Title: Mycolicibacterium smegmatis hisS (Histidine--tRNA ligase)

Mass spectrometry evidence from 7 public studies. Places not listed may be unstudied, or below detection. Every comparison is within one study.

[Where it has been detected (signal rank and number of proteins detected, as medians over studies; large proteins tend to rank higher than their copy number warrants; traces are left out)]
- cultured cells; #370 of 3200 (6 studies, 240 to 560)

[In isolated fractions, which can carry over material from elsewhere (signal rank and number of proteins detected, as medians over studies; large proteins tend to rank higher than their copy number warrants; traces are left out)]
- cultured cells, soluble fraction; #160 of 1600 (1 study)
- cultured cells, ribosomes; #720 of 3100 (1 study)